== Soybean radicles from seeds germinated on 50 mM CaCl2 compared with water ==

Soybean seeds were germinated for 3 days in darkness on filter paper soaked in either 50 mM CaCl2 or water, and the emerging radicles were compared by label-free proteomics. At this high concentration calcium chloride acts as a salt stress that can slow radicle protrusion, in contrast to the signalling role calcium plays at lower levels.

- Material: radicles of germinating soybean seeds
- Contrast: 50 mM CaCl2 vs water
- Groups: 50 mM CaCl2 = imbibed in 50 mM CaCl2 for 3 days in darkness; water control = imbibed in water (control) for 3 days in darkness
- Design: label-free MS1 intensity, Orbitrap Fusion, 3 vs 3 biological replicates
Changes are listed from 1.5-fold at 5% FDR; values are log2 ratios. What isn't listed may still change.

Of 3001 proteins compared, 106 were higher and 116 lower in “50 mM CaCl2” than in “water control”.

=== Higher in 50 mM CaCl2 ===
{"gene or accession": "LOC100813415", "protein": "Cupin type-1 domain-containing protein", "log2 fold change": "+3.4", "q": 0.003}
{"gene or accession": "GLYMA_09G185500", "protein": "Dehydrin", "log2 fold change": "+3.3", "q": 0.003}
{"gene or accession": "GLYMA_13G288100", "protein": "Bifunctional inhibitor/plant lipid transfer protein/seed storage helical domain-containing protein", "log2 fold change": "+3.2", "q": 0.007}
{"gene or accession": "D-II", "protein": "Bowman-Birk serine protease inhibitors family domain-containing protein", "log2 fold change": "+3.2", "q": 0.005}
{"gene or accession": "MAT1", "protein": "Maturation protein", "log2 fold change": "+3.1", "q": 0.005}
{"gene or accession": "LOC100809281", "protein": "SMP domain-containing protein", "log2 fold change": "+3.1", "q": 0.008}
{"gene or accession": "LOC100806808", "protein": "Uncharacterized protein", "log2 fold change": "+2.9", "q": 0.03}
{"gene or accession": "GMPM1", "protein": "18 kDa seed maturation protein", "log2 fold change": "+2.8", "q": 0.003}
{"gene or accession": "LOC100306228", "protein": "Knottins-like domain-containing protein", "log2 fold change": "+2.8", "q": 0.006}
{"gene or accession": "GY4", "protein": "Glycinin G4", "log2 fold change": "+2.7", "q": 0.03}
{"gene or accession": "pGmPM18", "protein": "35 kDa seed maturation protein", "log2 fold change": "+2.4", "q": 0.004}
{"gene or accession": "SLE1", "protein": "Protein SLE1", "log2 fold change": "+2.3", "q": 0.007}
{"gene or accession": "GASA32", "protein": "Gibberellin-regulated protein 32", "log2 fold change": "+2.2", "q": 0.006}
{"gene or accession": "LOC100785774", "protein": "Uncharacterized protein", "log2 fold change": "+2.2", "q": 0.03}
{"gene or accession": "GLYMA_03G056000", "protein": "Uncharacterized protein", "log2 fold change": "+2.2", "q": 0.04}
{"gene or accession": "C6T1I1", "protein": "inorganic diphosphatase", "log2 fold change": "+2.1", "q": 0.04}
{"gene or accession": "GLYMA_05G004300", "protein": "Oleosin", "log2 fold change": "+2.0", "q": 0.004}
{"gene or accession": "GLYMA_10G246500", "protein": "Cupin type-1 domain-containing protein", "log2 fold change": "+2.0", "q": 0.03}
{"gene or accession": "LOC100801440", "protein": "Low-temperature-induced 65 kDa protein", "log2 fold change": "+2.0", "q": 0.005}
{"gene or accession": "LOC100780895", "protein": "Cupin type-1 domain-containing protein", "log2 fold change": "+2.0", "q": 0.004}
{"gene or accession": "C6SY44", "protein": "Uncharacterized protein", "log2 fold change": "+1.9", "q": 0.05}
{"gene or accession": "SLE3", "protein": "Protein SLE3", "log2 fold change": "+1.9", "q": 0.02}
{"gene or accession": "PM28", "protein": "Seed maturation protein PM28", "log2 fold change": "+1.9", "q": 0.02}
{"gene or accession": "GLYMA_03G163500", "protein": "Cupin type-1 domain-containing protein", "log2 fold change": "+1.9", "q": 0.03}
{"gene or accession": "PM39", "protein": "Low-temperature-induced 65 kDa protein", "log2 fold change": "+1.8", "q": 0.004}
{"gene or accession": "GLYMA_20G147600", "protein": "Seed maturation protein PM25", "log2 fold change": "+1.8", "q": 0.009}
{"gene or accession": "gGmpm9", "protein": "Maturation protein", "log2 fold change": "+1.8", "q": 0.004}
{"gene or accession": "LOC100807464", "protein": "AAA+ ATPase domain-containing protein", "log2 fold change": "+1.8", "q": 0.05}
{"gene or accession": "LOC100816256", "protein": "Pectate lyase", "log2 fold change": "+1.8", "q": 0.006}
{"gene or accession": "GLYMA_10G247500", "protein": "SMP domain-containing protein", "log2 fold change": "+1.8", "q": 0.007}
{"gene or accession": "LOC100301903", "protein": "Oleosin", "log2 fold change": "+1.7", "q": 0.006}
{"gene or accession": "GLYMA_11G015100", "protein": "11-beta-hydroxysteroid dehydrogenase-like 5", "log2 fold change": "+1.7", "q": 0.01}
{"gene or accession": "GLYMA_18G132100", "protein": "Gibberellin-regulated protein 31", "log2 fold change": "+1.7", "q": 0.05}
{"gene or accession": "Q9AVK8", "protein": "Allergen Gly m Bd 28K", "log2 fold change": "+1.7", "q": 0.004}
{"gene or accession": "C6K8D1", "protein": "Seed biotinylated protein 68 kDa isoform", "log2 fold change": "+1.7", "q": 0.005}
{"gene or accession": "LOC100812819", "protein": "TFIIS N-terminal domain-containing protein", "log2 fold change": "+1.6", "q": 0.04}
{"gene or accession": "LOC100810477", "protein": "GYF domain-containing protein", "log2 fold change": "+1.5", "q": 0.04}
{"gene or accession": "GLYMA_06G283900", "protein": "Seed biotin-containing protein SBP65", "log2 fold change": "+1.5", "q": 0.04}
{"gene or accession": "LOC100527071", "protein": "VOC domain-containing protein", "log2 fold change": "+1.5", "q": 0.01}
{"gene or accession": "LOC100793294", "protein": "aminocyclopropanecarboxylate oxidase", "log2 fold change": "+1.4", "q": 0.003}
{"gene or accession": "LOC100794728", "protein": "Oleosin", "log2 fold change": "+1.4", "q": 0.03}
{"gene or accession": "LOC100527245", "protein": "Uncharacterized protein", "log2 fold change": "+1.4", "q": 0.01}
{"gene or accession": "LOC100306353", "protein": "Oleosin", "log2 fold change": "+1.4", "q": 0.03}
{"gene or accession": "P29531", "protein": "P24 oleosin isoform B", "log2 fold change": "+1.3", "q": 0.03}
{"gene or accession": "LOC100786618", "protein": "Late embryogenesis abundant protein ECP63-like domain-containing protein", "log2 fold change": "+1.3", "q": 0.01}
{"gene or accession": "LOC100500583", "protein": "Ferredoxin", "log2 fold change": "+1.3", "q": 0.02}
{"gene or accession": "PM22", "protein": "Seed maturation protein PM22", "log2 fold change": "+1.3", "q": 0.01}
{"gene or accession": "LOC100800967", "protein": "Protein groES", "log2 fold change": "+1.3", "q": 0.03}
{"gene or accession": "LOC100305447", "protein": "Disease resistance protein/LRR protein-related protein", "log2 fold change": "+1.3", "q": 0.04}
{"gene or accession": "LOC100794816", "protein": "aminocyclopropanecarboxylate oxidase", "log2 fold change": "+1.3", "q": 0.03}
{"gene or accession": "LOC100802385", "protein": "Senescence domain-containing protein", "log2 fold change": "+1.2", "q": 0.01}
{"gene or accession": "LOC100785689", "protein": "CBS domain-containing protein", "log2 fold change": "+1.2", "q": 0.03}
{"gene or accession": "C6SVA9", "protein": "Acyl carrier protein", "log2 fold change": "+1.2", "q": 0.01}
{"gene or accession": "LOC100808941", "protein": "Uncharacterized protein", "log2 fold change": "+1.2", "q": 0.03}
{"gene or accession": "GLYMA_11G149900", "protein": "Ataxin-2 C-terminal domain-containing protein", "log2 fold change": "+1.2", "q": 0.05}
{"gene or accession": "LOC100305891", "protein": "Low-density receptor-like protein", "log2 fold change": "+1.1", "q": 0.05}
{"gene or accession": "PM31", "protein": "Seed maturation protein PM31", "log2 fold change": "+1.1", "q": 0.03}
{"gene or accession": "GLYMA_19G063400", "protein": "Oleosin", "log2 fold change": "+1.1", "q": 0.02}
{"gene or accession": "LOC100500307", "protein": "Uncharacterized protein", "log2 fold change": "+1.1", "q": 0.04}
{"gene or accession": "GmPM13", "protein": "Ca+2-binding EF hand protein", "log2 fold change": "+1.0", "q": 0.02}
{"gene or accession": "LOC100798067", "protein": "Phosphatidylethanolamine-binding protein", "log2 fold change": "+1.0", "q": 0.009}
{"gene or accession": "C6SWL0", "protein": "Glutathione peroxidase", "log2 fold change": "+1.0", "q": 0.05}
{"gene or accession": "GLYMA_17G223300", "protein": "Uncharacterized protein", "log2 fold change": "+1.0", "q": 0.04}
{"gene or accession": "LOC100305594", "protein": "UspA domain-containing protein", "log2 fold change": "+1.0", "q": 0.03}
{"gene or accession": "C6T0J9", "protein": "SCP2 domain-containing protein", "log2 fold change": "+1.0", "q": 0.01}
{"gene or accession": "LOC732637", "protein": "Lea protein", "log2 fold change": "+1.0", "q": 0.02}
{"gene or accession": "MP2", "protein": "Late embryongenesis abundant protein", "log2 fold change": "+0.9", "q": 0.03}
{"gene or accession": "LOC100798222", "protein": "DUF3700 domain-containing protein", "log2 fold change": "+0.9", "q": 0.03}
{"gene or accession": "C6SVM2", "protein": "Dehydrin", "log2 fold change": "+0.9", "q": 0.04}
{"gene or accession": "LOC100500475", "protein": "SHSP domain-containing protein", "log2 fold change": "+0.9", "q": 0.03}
{"gene or accession": "LOC100820616", "protein": "Peroxiredoxin", "log2 fold change": "+0.9", "q": 0.005}
{"gene or accession": "GLYMA_17G254200", "protein": "Thioredoxin", "log2 fold change": "+0.9", "q": 0.02}
{"gene or accession": "LOC100787663", "protein": "phosphopyruvate hydratase", "log2 fold change": "+0.9", "q": 0.005}
{"gene or accession": "GLYMA_13G097100", "protein": "Ribulose bisphosphate carboxylase small chain", "log2 fold change": "+0.9", "q": 0.03}
{"gene or accession": "LOC100800029", "protein": "Plastid lipid-associated protein/fibrillin conserved domain-containing protein", "log2 fold change": "+0.9", "q": 0.03}
{"gene or accession": "LOC100800173", "protein": "K Homology domain-containing protein", "log2 fold change": "+0.9", "q": 0.05}
{"gene or accession": "GLYMA_11G099300", "protein": "50S ribosomal protein L12, chloroplastic", "log2 fold change": "+0.9", "q": 0.04}
{"gene or accession": "LOC100500331", "protein": "Uncharacterized protein", "log2 fold change": "+0.9", "q": 0.02}
{"gene or accession": "LOC100806432", "protein": "DFDF domain-containing protein", "log2 fold change": "+0.9", "q": 0.03}
{"gene or accession": "LOC100500093", "protein": "40S ribosomal protein S12", "log2 fold change": "+0.9", "q": 0.01}
{"gene or accession": "LOC100814825", "protein": "Hyaluronan/mRNA-binding protein domain-containing protein", "log2 fold change": "+0.9", "q": 0.007}
{"gene or accession": "LOC100301882", "protein": "Thaumatin-like protein", "log2 fold change": "+0.9", "q": 0.03}
{"gene or accession": "GLYMA_08G348200", "protein": "Wound-induced basic protein", "log2 fold change": "+0.9", "q": 0.04}
{"gene or accession": "LOC100811178", "protein": "small monomeric GTPase", "log2 fold change": "+0.8", "q": 0.04}
{"gene or accession": "Q39839", "protein": "Nucleoside diphosphate kinase 1", "log2 fold change": "+0.8", "q": 0.006}
{"gene or accession": "GLYMA_03G137900", "protein": "galactinol--sucrose galactosyltransferase", "log2 fold change": "+0.8", "q": 0.05}
{"gene or accession": "LOC100499948", "protein": "Ribosomal protein/NADH dehydrogenase domain-containing protein", "log2 fold change": "+0.8", "q": 0.03}
{"gene or accession": "GLYMA_01G209400", "protein": "40S ribosomal protein S30", "log2 fold change": "+0.8", "q": 0.02}
{"gene or accession": "GLYMA_20G233000", "protein": "Seed maturation protein PM34", "log2 fold change": "+0.8", "q": 0.03}
{"gene or accession": "Gm", "protein": "Protein disulfide-isomerase", "log2 fold change": "+0.8", "q": 0.04}
{"gene or accession": "C6T017", "protein": "Large ribosomal subunit protein uL6 alpha-beta domain-containing protein", "log2 fold change": "+0.8", "q": 0.02}
{"gene or accession": "LOC100499728", "protein": "UspA domain-containing protein", "log2 fold change": "+0.7", "q": 0.03}
{"gene or accession": "LOC100798197", "protein": "Large ribosomal subunit protein uL15/eL18 domain-containing protein", "log2 fold change": "+0.7", "q": 0.05}
{"gene or accession": "LOC100813735", "protein": "Polyadenylate-binding protein", "log2 fold change": "+0.7", "q": 0.02}
{"gene or accession": "LOC100776102", "protein": "STI1 domain-containing protein", "log2 fold change": "+0.7", "q": 0.01}
{"gene or accession": "LOC100305849", "protein": "Uncharacterized protein", "log2 fold change": "+0.7", "q": 0.03}
{"gene or accession": "C6TFM1", "protein": "Cysteine proteinase", "log2 fold change": "+0.7", "q": 0.05}
{"gene or accession": "DHAR3", "protein": "DHAR class glutathione S-transferase", "log2 fold change": "+0.7", "q": 0.02}
{"gene or accession": "LOC100306364", "protein": "CBS domain-containing protein", "log2 fold change": "+0.7", "q": 0.03}
{"gene or accession": "GLYMA_10G155300", "protein": "Uncharacterized protein", "log2 fold change": "+0.7", "q": 0.04}
{"gene or accession": "LOC100788978", "protein": "Poly [ADP-ribose] polymerase", "log2 fold change": "+0.6", "q": 0.04}
{"gene or accession": "PGMPM10", "protein": "51 kDa seed maturation protein", "log2 fold change": "+0.6", "q": 0.05}
{"gene or accession": "LOC100811209", "protein": "Uncharacterized protein", "log2 fold change": "+0.6", "q": 0.03}
{"gene or accession": "KTI-2", "protein": "Kunitz trypsin protease inhibitor", "log2 fold change": "+0.6", "q": 0.04}
{"gene or accession": "LOC100783652", "protein": "Uncharacterized protein", "log2 fold change": "+0.6", "q": 0.05}
{"gene or accession": "C6SW63", "protein": "60S acidic ribosomal protein P1", "log2 fold change": "+0.6", "q": 0.05}

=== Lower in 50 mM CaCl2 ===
{"gene": "VSPB", "name": "Stem 31 kDa glycoprotein", "log2 fold change": -4.0, "q": 0.003}
{"gene": "GLYMA_13G347800", "name": "Lipoxygenase", "log2 fold change": -3.9, "q": 0.003}
{"gene": "LOC100783037", "name": "Beta-glucosidase", "log2 fold change": -3.8, "q": 0.003}
{"gene": "LOC100797652", "name": "Tubulin beta chain", "log2 fold change": -3.7, "q": 0.003}
{"gene": "LOC100799605", "name": "FAS1 domain-containing protein", "log2 fold change": -3.5, "q": 0.03}
{"gene": "GLYMA_07G014500", "name": "Stem 28 kDa glycoprotein", "log2 fold change": -3.4, "q": 0.003}
{"gene": "SGF14P", "name": "14-3-3-like protein", "log2 fold change": -3.2, "q": 0.009}
{"gene": "LOC100803358", "name": "Lipoxygenase", "log2 fold change": -3.1, "q": 0.003}
{"gene": "LOC100499895", "name": "Developmentally-regulated plasma membrane polypeptide", "log2 fold change": -3.0, "q": 0.01}
{"gene": "lox7", "name": "Lipoxygenase", "log2 fold change": -3.0, "q": 0.003}
{"gene": "IFR1", "name": "Isoflavone reductase", "log2 fold change": -2.9, "q": 0.006}
{"gene": "GLYMA_14G201700", "name": "Peroxidase", "log2 fold change": -2.8, "q": 0.004}
{"gene": "GLYMA_05G208700", "name": "Aquaporin PIP1-5", "log2 fold change": -2.7, "q": 0.007}
{"gene": "LOC100817682", "name": "FAD/NAD(P)-binding domain-containing protein", "log2 fold change": -2.7, "q": 0.003}
{"gene": "LOC100779122", "name": "Xyloglucan endotransglucosylase/hydrolase", "log2 fold change": -2.7, "q": 0.008}
{"gene": "SOMT-9", "name": "O-methyltransferase SOMT-9", "log2 fold change": -2.7, "q": 0.02}
{"gene": "LOX9", "name": "Lipoxygenase", "log2 fold change": -2.6, "q": 0.009}
{"gene": "C6T8A2", "name": "Beta-glucosidase", "log2 fold change": -2.5, "q": 0.01}
{"gene": "LOC100777096", "name": "non-specific serine/threonine protein kinase", "log2 fold change": -2.5, "q": 0.008}
{"gene": "GLYMA_08G150400", "name": "Beta-glucosidase", "log2 fold change": -2.4, "q": 0.003}
{"gene": "sEPa1", "name": "Peroxidase", "log2 fold change": -2.4, "q": 0.003}
{"gene": "LOC100805839", "name": "Fibronectin type III-like domain-containing protein", "log2 fold change": -2.4, "q": 0.03}
{"gene": "PIP1-8", "name": "Aquaporin PIP1-8", "log2 fold change": -2.3, "q": 0.005}
{"gene": "C6TB90", "name": "NmrA-like domain-containing protein", "log2 fold change": -2.3, "q": 0.03}
{"gene": "LOC100796009", "name": "Formate dehydrogenase, mitochondrial", "log2 fold change": -2.2, "q": 0.006}
{"gene": "LOC100789152", "name": "Pyrrolidone-carboxylate peptidase", "log2 fold change": -2.1, "q": 0.03}
{"gene": "LOC100797017", "name": "Benzyl alcohol O-benzoyltransferase", "log2 fold change": -2.1, "q": 0.008}
{"gene": "LOC100776347", "name": "GH18 domain-containing protein", "log2 fold change": -2.1, "q": 0.01}
{"gene": "GLYMA_08G015300", "name": "Aquaporin PIP1-6", "log2 fold change": -2.1, "q": 0.003}
{"gene": "GAD", "name": "Glutamate decarboxylase", "log2 fold change": -2.0, "q": 0.003}
{"gene": "ALDH2C1", "name": "Aldehyde dehydrogenase 1", "log2 fold change": -2.0, "q": 0.02}
{"gene": "C6T1N4", "name": "DUF538 domain-containing protein", "log2 fold change": -2.0, "q": 0.03}
{"gene": "LOC100781948", "name": "Leucine-rich repeat-containing N-terminal plant-type domain-containing protein", "log2 fold change": -2.0, "q": 0.03}
{"gene": "GLYMA_08G200000", "name": "Acid phosphatase", "log2 fold change": -2.0, "q": 0.004}
{"gene": "LOC102669038", "name": "Methyltransferase", "log2 fold change": -1.9, "q": 0.02}
{"gene": "LOC100803503", "name": "Peroxidase", "log2 fold change": -1.9, "q": 0.02}
{"gene": "LOC100170738", "name": "alanine--glyoxylate transaminase", "log2 fold change": -1.9, "q": 0.01}
{"gene": "LOC100804103", "name": "Beta-galactosidase", "log2 fold change": -1.8, "q": 0.02}
{"gene": "C6THP0", "name": "Inosine nucleosidase", "log2 fold change": -1.8, "q": 0.04}
{"gene": "LOC100799487", "name": "Acid beta-fructofuranosidase", "log2 fold change": -1.8, "q": 0.005}
{"gene": "GLYMA_12G172500", "name": "Aquaporin PIP2-5", "log2 fold change": -1.8, "q": 0.02}
{"gene": "LOC100791502", "name": "Flavonoid 3'-monooxygenase", "log2 fold change": -1.8, "q": 0.03}
{"gene": "LOC100782110", "name": "Annexin", "log2 fold change": -1.7, "q": 0.005}
{"gene": "LOC100794623", "name": "CRAL-TRIO domain-containing protein", "log2 fold change": -1.7, "q": 0.006}
{"gene": "LOC100784112", "name": "Malic enzyme", "log2 fold change": -1.6, "q": 0.02}
{"gene": "LOC100789844", "name": "Phytocyanin domain-containing protein", "log2 fold change": -1.6, "q": 0.02}
{"gene": "GLYMA_05G103600", "name": "Peroxidase", "log2 fold change": -1.6, "q": 0.01}
{"gene": "LOC100805784", "name": "Glycosyltransferase", "log2 fold change": -1.6, "q": 0.04}
{"gene": "LOC100499869", "name": "Basic blue protein", "log2 fold change": -1.6, "q": 0.03}
{"gene": "C6TKX4", "name": "Carboxypeptidase", "log2 fold change": -1.6, "q": 0.008}
{"gene": "LOC100811628", "name": "Dirigent protein", "log2 fold change": -1.6, "q": 0.03}
{"gene": "LOC100802075", "name": "NTF2 domain-containing protein", "log2 fold change": -1.5, "q": 0.02}
{"gene": "LOC100799378", "name": "Molybdate-anion transporter", "log2 fold change": -1.5, "q": 0.01}
{"gene": "SEOa", "name": "Sieve element occlusion a", "log2 fold change": -1.5, "q": 0.03}
{"gene": "LOC100803114", "name": "Peroxidase", "log2 fold change": -1.4, "q": 0.05}
{"gene": "LOXB1", "name": "Lipoxygenase", "log2 fold change": -1.4, "q": 0.003}
{"gene": "GLYMA_14G219300", "name": "Tubulin beta chain", "log2 fold change": -1.4, "q": 0.05}
{"gene": "PIP1-10", "name": "Uncharacterized protein", "log2 fold change": -1.4, "q": 0.01}
{"gene": "LOC100798849", "name": "Tubulin beta chain", "log2 fold change": -1.4, "q": 0.05}
{"gene": "LOC100777692", "name": "GDP-mannose 4,6-dehydratase", "log2 fold change": -1.3, "q": 0.009}
{"gene": "LOC100804524", "name": "non-specific serine/threonine protein kinase", "log2 fold change": -1.3, "q": 0.01}
{"gene": "LOC100808736", "name": "Methionine gamma lyase 1", "log2 fold change": -1.3, "q": 0.02}
{"gene": "LOC100786132", "name": "RRM domain-containing protein", "log2 fold change": -1.3, "q": 0.04}
{"gene": "LOC100805865", "name": "ENTH domain-containing protein", "log2 fold change": -1.3, "q": 0.02}
{"gene": "LOC100789057", "name": "NAD(P)H dehydrogenase (quinone)", "log2 fold change": -1.3, "q": 0.03}
{"gene": "GLYMA_04G105500", "name": "Lipoxygenase domain-containing protein", "log2 fold change": -1.3, "q": 0.05}
{"gene": "LOC100807616", "name": "O-fucosyltransferase family protein", "log2 fold change": -1.3, "q": 0.04}
{"gene": "LOC100808525", "name": "Uncharacterized protein", "log2 fold change": -1.3, "q": 0.05}
{"gene": "LOC100806530", "name": "Alpha/beta hydrolase fold-3 domain-containing protein", "log2 fold change": -1.3, "q": 0.03}
{"gene": "LOC100781643", "name": "RmlD-like substrate binding domain-containing protein", "log2 fold change": -1.2, "q": 0.02}
{"gene": "BADH1", "name": "Betaine aldehyde dehydrogenase", "log2 fold change": -1.2, "q": 0.003}
{"gene": "LOC100805853", "name": "Alpha-L-fucosidase", "log2 fold change": -1.2, "q": 0.02}
{"gene": "LOC100806580", "name": "Plasma membrane ATPase", "log2 fold change": -1.2, "q": 0.03}
{"gene": "LOC100819937", "name": "Peroxidase", "log2 fold change": -1.2, "q": 0.004}
{"gene": "LOC100793289", "name": "Endoglucanase", "log2 fold change": -1.2, "q": 0.03}
{"gene": "LOC100817949", "name": "D-3-phosphoglycerate dehydrogenase", "log2 fold change": -1.2, "q": 0.04}
{"gene": "GLYMA_06G185100", "name": "Succinate dehydrogenase subunit 7B, mitochondrial", "log2 fold change": -1.2, "q": 0.02}
{"gene": "GLYMA_20G051900", "name": "L-ascorbate oxidase", "log2 fold change": -1.2, "q": 0.05}
{"gene": "C6SYQ5", "name": "Glycolipid transfer protein domain-containing protein", "log2 fold change": -1.2, "q": 0.02}
{"gene": "LOC547734", "name": "Uncharacterized protein", "log2 fold change": -1.2, "q": 0.05}
{"gene": "LOC548082", "name": "Glutamine synthetase", "log2 fold change": -1.1, "q": 0.01}
{"gene": "LOC100783077", "name": "Uncharacterized protein", "log2 fold change": -1.1, "q": 0.03}
{"gene": "LOC100813194", "name": "Beta-glucosidase", "log2 fold change": -1.1, "q": 0.004}
{"gene": "LOC100785637", "name": "NADPH-protochlorophyllide oxidoreductase", "log2 fold change": -1.1, "q": 0.006}
{"gene": "LOC100803691", "name": "H(+)-exporting diphosphatase", "log2 fold change": -1.1, "q": 0.02}
{"gene": "G0T440", "name": "Purple acid phosphatase", "log2 fold change": -1.1, "q": 0.005}
{"gene": "LOC100817537", "name": "Subtilisin-like protease", "log2 fold change": -1.1, "q": 0.009}
{"gene": "LOC100780100", "name": "caffeate O-methyltransferase", "log2 fold change": -1.0, "q": 0.04}
{"gene": "TCTP", "name": "Translationally-controlled tumor protein homolog", "log2 fold change": -1.0, "q": 0.04}
{"gene": "LOC100819698", "name": "Peptidase A1 domain-containing protein", "log2 fold change": -1.0, "q": 0.02}
{"gene": "GLYMA_17G039100", "name": "S-adenosylmethionine synthase", "log2 fold change": -1.0, "q": 0.03}
{"gene": "LOC100789480", "name": "Dolichyl-diphosphooligosaccharide--protein glycosyltransferase subunit 3B", "log2 fold change": -0.9, "q": 0.05}
{"gene": "LOX1.4", "name": "Seed linoleate 9S-lipoxygenase", "log2 fold change": -0.9, "q": 0.006}
{"gene": "LOC100791645", "name": "glucomannan 4-beta-mannosyltransferase", "log2 fold change": -0.9, "q": 0.01}
{"gene": "GLYMA_14G195000", "name": "Asparagine synthetase [glutamine-hydrolyzing]", "log2 fold change": -0.9, "q": 0.01}
{"gene": "GLYMA_17G019300", "name": "Amine oxidase", "log2 fold change": -0.9, "q": 0.02}
{"gene": "LOC100777558", "name": "Enoyl reductase (ER) domain-containing protein", "log2 fold change": -0.9, "q": 0.04}
{"gene": "LOC100500068", "name": "Histone H2A", "log2 fold change": -0.9, "q": 0.03}
{"gene": "Pap3", "name": "Purple acid phosphatase", "log2 fold change": -0.9, "q": 0.03}
{"gene": "GLYMA_14G176900", "name": "14-3-3 protein SGF14k", "log2 fold change": -0.8, "q": 0.03}
{"gene": "GLYMA_04G092600", "name": "14-3-3 protein SGF14b", "log2 fold change": -0.8, "q": 0.03}
{"gene": "GLYMA_18G091500", "name": "NAD-dependent epimerase/dehydratase domain-containing protein", "log2 fold change": -0.8, "q": 0.03}
{"gene": "LOC100781142", "name": "Actin", "log2 fold change": -0.8, "q": 0.01}
{"gene": "GLYMA_16G045000", "name": "Xyloglucan endotransglucosylase/hydrolase", "log2 fold change": -0.8, "q": 0.03}
{"gene": "LOC100815836", "name": "Pectinesterase", "log2 fold change": -0.8, "q": 0.03}
{"gene": "LOC100813963", "name": "V-type proton ATPase subunit C", "log2 fold change": -0.8, "q": 0.05}
{"gene": "LOC100797489", "name": "Methylenetetrahydrofolate reductase", "log2 fold change": -0.8, "q": 0.009}
{"gene": "LOC100782355", "name": "Uncharacterized protein", "log2 fold change": -0.7, "q": 0.03}
{"gene": "C6T898", "name": "Tubulin alpha chain", "log2 fold change": -0.7, "q": 0.05}
{"gene": "EF1Bgamma2", "name": "EF1Bgamma class glutathione S-transferase", "log2 fold change": -0.7, "q": 0.03}
{"gene": "F8SMB9", "name": "Adenosylhomocysteinase", "log2 fold change": -0.7, "q": 0.04}
{"gene": "LOC100814088", "name": "Vacuolar proton pump subunit B", "log2 fold change": -0.6, "q": 0.02}
{"gene": "SGF14f", "name": "SGF14f", "log2 fold change": -0.6, "q": 0.05}
{"gene": "APx2", "name": "Ascorbate peroxidase 2", "log2 fold change": -0.6, "q": 0.02}
{"gene": "LOC100783399", "name": "Leucine-rich repeat protein", "log2 fold change": -0.6, "q": 0.05}
{"gene": "LOC100789909", "name": "UDP-glucose 4,6-dehydratase", "log2 fold change": -0.6, "q": 0.04}

Proteins that normally accumulate during seed maturation and are cleared during germination, such as a dehydrin, seed maturation and late embryogenesis abundant proteins, oleosins and glycinin G4, are higher with 50 mM CaCl2. Lower proteins include vegetative storage glycoproteins, lipoxygenases, aquaporins, peroxidases, beta-glucosidases and xyloglucan endotransglucosylase; the aquaporins, peroxidases and xyloglucan endotransglucosylase are associated with cell expansion. Much of the pattern is consistent with delayed radicle development at the high dose rather than a direct calcium-specific response.